NOP16 – Nucleolar protein 16, Saccharomyces cerevisiae

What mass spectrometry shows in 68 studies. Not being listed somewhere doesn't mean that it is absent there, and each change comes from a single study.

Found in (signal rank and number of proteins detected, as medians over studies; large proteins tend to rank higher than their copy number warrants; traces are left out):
• cultured cells; no. 1200 of 3300 (55 studies, middle half 880 to 1600)

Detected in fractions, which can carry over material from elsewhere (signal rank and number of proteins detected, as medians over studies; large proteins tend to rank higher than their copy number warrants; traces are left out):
• cultured cells, ER membranes, Rtn1 immunoisolation; no. 230 of 1600 (1 study)
• cultured cells, crude membranes; no. 330 of 3500 (1 study)
• cultured cells, 78,000 g pellet; no. 390 of 2800 (1 study)
• cultured cells, nucleus; no. 650 of 3400 (2 studies, 390 to 920)
• cultured cells, 24,000 g pellet; no. 680 of 3400 (1 study)
• cultured cells, ribosomes; no. 520 of 1900 (1 study)
• cultured cells, insoluble fraction; no. 790 of 2800 (1 study)
• cultured cells, 12,000 g pellet; no. 910 of 3600 (1 study)
• cultured cells, chromatin; no. 1000 of 4300 (2 studies, 810 to 1200)
• cultured cells, 6,000 g pellet; no. 1200 of 4000 (1 study)

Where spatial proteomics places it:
• nucleus; yeast cells

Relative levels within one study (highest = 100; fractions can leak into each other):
• fractions of cultured cells: ER membranes, Rtn1 immunoisolation 100, crude membranes 38, whole 19, carbonate-washed membranes 2
• fractions of cultured cells: 78,000 g pellet 100, 24,000 g pellet 59, 12,000 g pellet 48, 1,000 g pellet 45, down to cytosol 29

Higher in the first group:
• Saccharomyces cerevisiae cells; 2 h recovery vs YPE growth, wild type: 2-fold (n=3)
• whole cells of Saccharomyces cerevisiae strain BY4741; oleate vs glucose as carbon source: 1.7-fold (n=4)

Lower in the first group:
• wild-type Saccharomyces cerevisiae cells grown in SCD medium; tunicamycin (4 h) vs untreated: 2-fold (n=4)
• wild-type Saccharomyces cerevisiae cells grown in SCD medium; tunicamycin (4 h) vs untreated, in rpn4 deletion cells: 1.8-fold (n=4)
• chromatin fraction of alpha-factor G1-arrested Saccharomyces cerevisiae cells; Zeocin vs untreated, in wild-type cells: 1.6-fold (n=3)
• whole-cell extract of alpha-factor G1-arrested Saccharomyces cerevisiae cells; Zeocin vs untreated, in arp8 deletion cells: 1.3-fold (n=3)
• Saccharomyces cerevisiae cells; 42 °C for 60 min vs 25 °C, wild type: 2.3-fold (n=3)
• Saccharomyces cerevisiae cells; 42 °C for 60 min vs 25 °C, Hsf1-depleted Msn2/4-deleted cells: 4.1-fold (n=3)
• Saccharomyces cerevisiae cells; 37 °C for 60 min vs 25 °C, Hsf1-depleted Msn2/4-deleted cells: 2.2-fold (n=3)
• Saccharomyces cerevisiae BY4741 cells; 2 h glycerol at 37°C vs glucose, wild type: 1.8-fold (n=4)
• Saccharomyces cerevisiae W303-derived yeast cells; pho81 deletion vs wild type, both under phosphate starvation: 1.5-fold (n=3)
• whole-cell homogenate of Saccharomyces cerevisiae (strain SSY122) cells grown in SCD medium; 8 mM DTT (2 h) vs untreated: 2.2-fold (n=3)

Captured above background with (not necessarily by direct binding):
• TAP pull-downs from Saccharomyces cerevisiae BY4741 cells grown in YPD; Prp43-TAP pull-down vs untagged control pull-down: 3.5-fold (n=4)
• GFP-Trap pull-downs from baker's yeast cells; Utp18-GFP pull-down vs GFP alone, both with empty vector: quantified only in Utp18 ev (n=4)

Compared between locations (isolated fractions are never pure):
• Saccharomyces cerevisiae cells expressing Elo3 bait grown in SCD complete medium; Elo3-isolated ER membranes vs whole cell lysate: 21-fold lower (n=3)
• Saccharomyces cerevisiae cells expressing Rtn1 bait grown in SCD complete medium; Rtn1-isolated ER membranes vs whole cell lysate: 18-fold lower (n=3)

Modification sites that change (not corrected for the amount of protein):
• S176 phosphorylation (P40007): W303 Saccharomyces cerevisiae cells synchronized in G1 with alpha factor and released; nocodazole mitotic arrest (90 min) vs early S-phase (30 min) after release from G1: 3.9-fold lower (n=3)
• S176 phosphorylation (P40007): Saccharomyces cerevisiae cells grown in SD medium; PKA inhibitor vs untreated, in exponential growth: 3.6-fold lower (n=3)
• S176 phosphorylation (P40007): Saccharomyces cerevisiae cells grown in SD medium; 8 days of starvation vs exponential growth, both untreated: 5.6-fold lower (n=3)
• S176 phosphorylation (P40007): Saccharomyces cerevisiae wild-type cells grown in synthetic dextrose complete medium; nitrogen starvation vs exponential growth, wild type: 3.8-fold lower (n=6)
• S176 phosphorylation (P40007): Saccharomyces cerevisiae BY4741 cells; starvation vs exponential growth: 9.1-fold lower (n=2)